# Ca10 Carbonic anhydrase-related protein 10 in Mus musculus

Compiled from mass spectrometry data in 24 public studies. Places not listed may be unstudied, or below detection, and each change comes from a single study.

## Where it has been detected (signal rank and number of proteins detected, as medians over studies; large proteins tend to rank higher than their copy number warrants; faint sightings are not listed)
• cerebrospinal fluid; rank 1200 of 2100 (2 studies)
• cerebral cortex; rank 3800 of 7000 (5 studies, 3200 to 5800)
• cerebellum; rank 3900 of 6800 (2 studies, 3800 to 4100)
• cortex; rank 4100 of 6700 (1 study)
• hippocampus; rank 4200 of 6800 (2 studies, 3200 to 5200)
• striatum; rank 4900 of 8300 (2 studies, 4300 to 5500)
• brain; rank 5000 of 7500 (7 studies, 3300 to 7100)
• thalamus; rank 5600 of 8800 (1 study)

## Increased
• brain of C57BL/6J mice; 4 weeks vs 1 week of age: 1.6x (n=9)
• cerebrospinal fluid of 3-month-old C57BL/6J mice; pexidartinib (PLX3397) microglia depletion vs untreated control: 2.1x (n=9)

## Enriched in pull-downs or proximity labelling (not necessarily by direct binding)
• biotin-labeled proteins enriched from mouse cerebellum after in vivo photo-proximity labeling with GRID2 nanobody Nb381-DBF and labeling reagent 1; light irradiation (100 mA) vs no light: quantified only in light 100 mA (n=2)
• biotin-labeled proteins enriched from mouse cerebellum after in vivo photo-proximity labeling with GRID2 nanobody Nb381-DBF and labeling reagent 1; light irradiation (50 mA) vs no light: 2.2x (n=2)
• biotin-labeled proteins enriched from mouse cerebellum after in vivo photo-proximity labeling with GRID2 nanobody Nb381-DBF and labeling reagent 2; light irradiation (100 mA) vs no light: quantified only in light 100 mA (n=2)
• biotin-labeled proteins enriched from mouse cerebellum after in vivo photo-proximity labeling with GRID2 nanobody Nb381-DBF and labeling reagent 2; light irradiation (50 mA) vs 0 mA: quantified only in light 50 mA (n=2); this study has 3 more such comparisons